# Mitogen-activated protein kinase 15 (Mapk15) in Mus musculus

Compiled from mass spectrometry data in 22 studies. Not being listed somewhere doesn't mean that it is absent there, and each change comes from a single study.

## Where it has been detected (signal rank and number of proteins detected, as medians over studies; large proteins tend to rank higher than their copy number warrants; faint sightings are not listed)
• kidney glomerulus — rank 250 of 8800 (1 study)
• tenocytes — rank 290 of 6200 (1 study)
• dorsal root ganglion — rank 1000 of 8800 (2 studies, 970 to 1100)
• calvarial osteoblasts — rank 950 of 4800 (1 study)
• fetal liver HSPCs — rank 920 of 3800 (1 study)
• neocortex — rank 1200 of 5100 (1 study)
• hippocampal neurons — rank 1500 of 7300 (2 studies, 800 to 2200)
• spinal cord macrophages — rank 1600 of 8400 (1 study)
• embryo — rank 1400 of 5700 (1 study)
• gastruloids — rank 1400 of 5500 (1 study)
• neural retina — rank 1900 of 6200 (2 studies, 960 to 2800)
• B cells — rank 2700 of 6000 (1 study)
• right ventricle — rank 2500 of 5000 (2 studies, 2200 to 2700)
• left ventricle — rank 2600 of 4900 (3 studies, 2300 to 3300)
• left atrium — rank 3300 of 5500 (1 study)
• right atrium — rank 3500 of 5500 (1 study)
• spermatogonia — rank 4200 of 7300 (1 study)
• spermatocytes — rank 4900 of 7000 (1 study)

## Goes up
• hippocampus of 10-week-old male mice | CMTR1 conditional knockout (Emx1-Cre) vs wild type | 1.7x (n=4)

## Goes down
• sorted male germ cells from mouse testis | round spermatids vs late diplotene spermatocytes | 3.6x (n=3)
• sorted male germ cells from mouse testis | zygotene vs leptotene spermatocytes | 1.6x (n=3)

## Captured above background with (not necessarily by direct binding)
• anti-mCherry immunoprecipitates from lentivirally transduced primary cortical neurons of mouse embryos cultured in vitro | β23-mCherry pull-down vs mCherry alone | quantified only in β23 bait (n=4)

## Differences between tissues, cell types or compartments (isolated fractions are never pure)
• Mus musculus | cerebellum vs frontal cortex | 5.1x lower (n=8)
• Mus musculus | Lgr5-high cells vs Lgr5-low cells | 1.6x higher (n=12)